## ats1 (N-acetyltransferase ats1), Schizosaccharomyces pombe

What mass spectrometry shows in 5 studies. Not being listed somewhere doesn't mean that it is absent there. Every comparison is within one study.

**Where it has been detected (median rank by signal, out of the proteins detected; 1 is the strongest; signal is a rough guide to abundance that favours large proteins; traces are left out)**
- cultured cells	rank 1400 of 2400 (3 studies, 1200 to 1700)

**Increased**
- culture medium of Schizosaccharomyces pombe cells grown in defined synthetic medium for 12 h | phosphate starvation for 12 h vs phosphate-replete medium | 4.6× (n=3)

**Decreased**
- Schizosaccharomyces pombe whole-cell lysates | phosphate-free medium for 24 h vs before starvation | 1.6×